**PF3D7_0930200 (Leucine-rich repeat protein), Plasmodium falciparum [C0H576]**

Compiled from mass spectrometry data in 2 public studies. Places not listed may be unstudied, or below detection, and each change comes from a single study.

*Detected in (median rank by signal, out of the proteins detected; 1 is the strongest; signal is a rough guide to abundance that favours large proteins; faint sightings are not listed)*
  stage V gametocytes: rank 1500 of 2300 (1 study)
  cultured cells: rank 2500 of 4100 (1 study)

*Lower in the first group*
  Plasmodium falciparum parasites in cultured human red blood cells, whole cell lysate; GID2 knockout vs wild type: 2.1-fold (n=5)
  Plasmodium falciparum IGP2 gametocytes in cultured human red blood cells; DPL deletion vs wild type, day 6: 2.9-fold (n=4)
  Plasmodium falciparum IGP2 gametocytes in cultured human red blood cells; DPL deletion vs wild type, day 9: 4.6-fold (n=4)
  Plasmodium falciparum IGP2 gametocytes in cultured human red blood cells; DPL deletion vs wild type, day 12: 5.9-fold (n=4)